== carA, carbamoyl-phosphate synthase (glutamine-hydrolyzing) small subunit, Haloferax volcanii ==

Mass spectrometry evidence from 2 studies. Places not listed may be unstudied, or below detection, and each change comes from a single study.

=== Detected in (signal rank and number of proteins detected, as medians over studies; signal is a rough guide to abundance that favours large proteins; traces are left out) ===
- cultured cells	rank 1100 of 2200 (1 study)

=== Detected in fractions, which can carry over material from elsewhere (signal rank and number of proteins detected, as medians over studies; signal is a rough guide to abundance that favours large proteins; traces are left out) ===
- cultured cells, soluble fraction	rank 290 of 2200 (1 study)
- cultured cells, membranes	rank 520 of 2200 (1 study)